## Lipids of chow-fed mouse liver (floxed Fitm2 controls), positive-mode LC-MS (1 to 209 of 418)

Livers were taken from chow-fed mice carrying floxed Fitm2 alleles without Cre, after a 2-hour fast, and lipids were extracted by the Folch method for reversed-phase LC-MS in positive ion mode. These mice serve as controls for a hepatocyte-specific knockout of FIT2, an ER membrane protein that cleaves acyl-CoA and is needed for normal ER function and lipid storage. Positive mode mainly captures neutral lipids such as triglycerides, diglycerides and cholesteryl esters, along with ceramides and cardiolipins.

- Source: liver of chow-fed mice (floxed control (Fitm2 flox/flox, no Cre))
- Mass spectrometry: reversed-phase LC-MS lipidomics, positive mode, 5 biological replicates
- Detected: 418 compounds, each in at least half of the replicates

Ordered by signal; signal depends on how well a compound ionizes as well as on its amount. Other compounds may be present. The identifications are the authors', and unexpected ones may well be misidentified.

Rank,Metabolite
1,TG 16:0_18:1_18:3
2,TG 16:0_18:1_18:2
3,TG 16:0_18:1_18:1
4,TG 16:0_18:2_22:6
5,TG 18:1/18:2/18:3
6,TG 16:0_18:2_18:3
7,TG 16:1/16:1/18:1
8,TG 16:0_16:1_18:1
9,TG 18:1_18:2_18:2
10,TG 16:0_18:1_22:6
11,TG 18:1/18:1/18:2
12,TG 16:0_18:2_20:5
13,TG 18:1/18:2/20:4
14,TG 18:1_18:1_18:1
15,TG 16:0_18:1_22:5
16,TG 18:3/18:2/18:2
17,DG 16:0_18:2
18,TG 16:1/16:1/18:2
19,TG 16:0_16:0_18:1
20,TG 16:0_18:1_20:1
21,TG 16:1/18:2/22:5
22,TG 18:1/18:2/22:6
23,TG 16:0_18:2_20:3
24,DG 18:1_18:2
25,TG 16:1_18:2_18:3
26,TG 18:1/18:1/20:4
27,TG 18:0/16:0/18:1
28,TG 18:1/18:2/20:2
29,TG 20:1_18:1_18:2
30,TG 16:1/14:0/18:1
31,TG 18:3/18:2/20:4
32,TG 18:1_18:1_22:6
33,TG 16:0/18:3/22:6
34,DG 16:0_18:1
35,TG 18:3/18:2/22:6
36,TG 16:0_17:0_18:2
37,TG 16:1/16:1/22:6
38,TG 16:0_14:0_18:1
39,TG 14:0_18:2_18:3
40,CE 18:2
41,TG 18:1_18:1_22:5
42,TG 18:3/18:2/18:3
43,TG 20:0_18:1_18:2
44,TG 18:1/18:2/22:3
45,DG 18:1_18:1
46,TG 20:1_18:1_18:1
47,TG 16:1/16:1/16:1
48,Cer 18:1;O2/24:1
49,TG 18:1/18:2/22:5
50,TG 16:1/17:1/18:2
51,DG 18:1_18:3
52,TG 18:1/17:1/18:2
53,TG 18:4/16:1/18:2
54,TG 20:0_16:0_18:2
55,TG 16:0_16:0_22:6
56,TG 16:0/22:6/22:6
57,Cer 18:1;O2/22:0
58,DG 18:2_22:6
59,TG 19:1_17:1_17:1
60,TG 22:5_18:2_18:2
61,TG 20:0_18:2_18:3
62,DG 16:0_22:6
63,TG 17:0/18:1/18:1
64,TG 18:3/18:2/20:5
65,CL 18:2_18:2_18:2_18:2
66,TG 20:0_16:0_18:1
67,TG 20:0_18:1_18:1
68,TG 18:2/17:1/18:2
69,TG 18:0/20:3/20:4
70,DG 18:0_20:4
71,TG 18:1/20:4/22:6
72,CE 18:1
73,DG 18:1_22:6
74,TG 16:0_18:2_18:2
75,TG 20:5_18:2_22:6
76,TG 20:1_18:2_22:6
77,DG 16:0_20:4
78,TG 18:1/20:3/22:6
79,TG 18:1/18:2/22:1
80,TG 18:3/18:2/22:5
81,DG 16:1_18:1
82,CE 20:4
83,TG 16:0/20:5/22:6
84,TG 15:0_18:2_22:6
85,TG 18:1/20:5/22:6
86,DG 16:1_18:2
87,TG 15:0_18:1_22:6
88,TG 20:1_18:1_20:3
89,TG 18:0/16:0/16:0
90,DG 18:1_20:4
91,DG 22:5_22:6
92,CL 18:2_18:2_18:2_18:1
93,DG 18:3_18:2
94,DG 18:0_18:2
95,TG 20:1_18:1_22:5
96,TG 18:1/22:6/22:6
97,TG 16:0_14:0_16:1
98,TG 17:0/18:1/20:5
99,TG 18:3/18:3/22:6
100,TG 16:1/14:1/18:2
101,TG 18:4/16:0/16:1
102,TG 19:1_18:1_18:2
103,TG 18:1/20:4/22:5
104,TG 18:3/17:1/18:2
105,TG 20:1_18:1_22:6
106,DG 16:0_16:1
107,TG 16:0_16:1_18:3
108,TG 16:1/14:0/22:6
109,TG 18:1/18:2/22:0
110,TG 15:0_16:0_18:1
111,TG 22:5_18:2_22:6
112,Cer 18:1;O2/24:0
113,TG 15:0_16:0_18:2
114,TG 18:4/18:2/18:3
115,TG 18:0/20:1/20:4
116,TG 16:0_16:0_20:5
117,TG 19:1_18:1_18:1
118,CE 22:6
119,TG 20:1_18:1_20:1
120,CE 18:3
121,Cer 18:1;O2/16:0
122,TG 18:1/17:1/22:5
123,TG 16:0_18:2_22:0
124,TG 19:1_18:2_18:2
125,TG 18:0/18:1/22:4
126,TG 20:1_18:2_22:5
127,TG 16:0_14:1_20:5
128,CL 18:2_16:1_18:2_18:2
129,TG 16:1/16:1/17:1
130,DG 20:5_18:2
131,TG 16:1/14:0/16:1
132,TG 15:0_18:1_20:5
133,TG 18:0/20:4/22:6
134,TG 18:1/20:3/22:5
135,TG 18:0/18:1/22:5
136,CE 20:5
137,Cer 18:1;O2/24:2
138,TG 17:0/18:2/22:6
139,TG 20:0_18:1_22:6
140,DG 16:0_18:3
141,DG 18:0_18:1
142,TG 15:0_18:2_18:3
143,TG 18:1/22:5/22:6
144,TG 18:3/18:3/20:5
145,DG 18:0_22:6
146,DG 18:1_22:5
147,DG 20:1_18:2
148,DG 22:5_18:2
149,Cer 18:2;O2/24:0
150,DG 18:1_20:3
151,TG 22:4_18:2_22:6
152,TG 19:0_18:1_18:1
153,CL 18:2_18:2_18:2_20:3
154,TG P-18:0/16:0/16:0
155,TG 19:1_18:2_18:3
156,TG 15:0_18:2_20:5
157,CL 18:2_18:1_18:1_18:2
158,TG 18:2/17:1/22:6
159,TG 16:0_18:1_22:0
160,TG 16:1/14:1/16:1
161,TG 18:0/16:0/18:0
162,DG 16:1_22:6
163,TG P-18:0/16:0/20:4
164,DG 18:0_20:3
165,DG 20:1_18:1
166,TG P-18:0/16:0/18:1
167,TG P-18:0/16:0/22:5
168,TG 17:0/18:1/22:5
169,GlcCer 18:1;O2/22:0
170,DG 18:2_18:2
171,GlcCer 18:1;O2/24:0
172,TG 16:0_18:2_19:0
173,TG 18:3/14:1/18:2
174,TG 18:1/18:2/24:1
175,DG 18:2_20:4
176,CL 18:2_16:1_18:2_18:1
177,Cer 18:1;O2/22:1
178,TG 15:0_16:1_18:3
179,TG 16:0_14:0_16:0
180,CL 20:5_18:2_18:2_18:2
181,CE 16:1
182,DG 18:1_20:5
183,Cer 18:2;O2/22:0
184,TG 20:0_18:2_22:5
185,TG 17:0/18:1/20:4
186,DG 16:1_18:3
187,TG 18:1_18:1_22:0
188,DG 16:0_16:0
189,CL 20:2_18:2_18:2_18:2
190,DG 16:1_20:4
191,TG 17:0/18:1/22:6
192,TG O-16:0/18:1/18:2
193,TG 24:1_18:2_18:2
194,TG 16:0_17:0_18:1
195,TG 20:0_18:1_22:5
196,TG 20:1_18:1_22:4
197,TG 12:0_18:2_20:5
198,TG 15:0_18:3_22:6
199,TG 22:1_18:2_22:6
200,TG 16:0_17:1_20:4
201,TG 18:4/16:1/18:3
202,TG 18:1/18:2/21:0
203,CL 20:5_18:2_18:1_18:2
204,DG 16:1_16:1
205,TG 16:1/12:0/16:1
206,TG P-20:0_16:0_16:0
207,TG 18:1/22:5/22:5
208,DG 16:0_20:5
209,Cer 20:2;O2/18:0;O

Triglycerides built from palmitate, oleate and linoleate or linolenate lead the list, reflecting the neutral lipid stored in hepatocyte droplets and carried into VLDL. Diglycerides, cholesteryl esters and ceramides with very-long-chain acyl groups appear further down, and cardiolipins from mitochondria are also detected.